== PC 44:0 ==

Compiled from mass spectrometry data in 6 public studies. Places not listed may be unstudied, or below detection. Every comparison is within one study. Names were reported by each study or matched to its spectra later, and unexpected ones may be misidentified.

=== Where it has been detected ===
  cerebellum (Mus musculus) | 2 studies
  medulla (Mus musculus) | 2 studies
  midbrain (Mus musculus) | 2 studies
  pons (Mus musculus) | 2 studies
  thalamus (Mus musculus) | 2 studies
  22Rv1 cells (Homo sapiens) | 1 study
  HCT116 spheroids (Homo sapiens) | 1 study
  HT-29 spheroids (Homo sapiens) | 1 study
  kidney (Mus musculus) | 1 study
  basal ganglia (Mus musculus) | 1 study
  hypothalamus (Mus musculus) | 1 study
  olfactory bulb (Mus musculus) | 1 study

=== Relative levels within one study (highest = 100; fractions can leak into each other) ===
  Mus musculus: medulla 100, pons 74, thalamus 26, midbrain 21, down to cerebral cortex 1

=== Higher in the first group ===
  human foreskin fibroblast (HFF) cells grown to confluence and serum-starved | HCMV infection vs mock infection, 48 h post-infection | 4.1-fold (n=3)
  human foreskin fibroblast (HFF) cells grown to confluence and serum-starved | HCMV infection vs mock infection, 72 h post-infection | 8.9-fold (n=3)
  human foreskin fibroblast (HFF) cells grown to confluence and serum-starved | HCMV infection vs mock infection, 96 h post-infection | 14-fold (n=3)
  human foreskin fibroblast (HFF) cells grown to confluence and serum-starved | HCMV infection vs mock infection, 120 h post-infection | 12-fold (n=3)

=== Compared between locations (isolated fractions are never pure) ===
  brain regions of 92-week-old wild-type C57BL/6N mice | cerebellum vs cerebral cortex | 15-fold higher (n=16)
  brain regions of 92-week-old wild-type C57BL/6N mice | olfactory bulb vs cerebral cortex | 2.8-fold higher (n=15)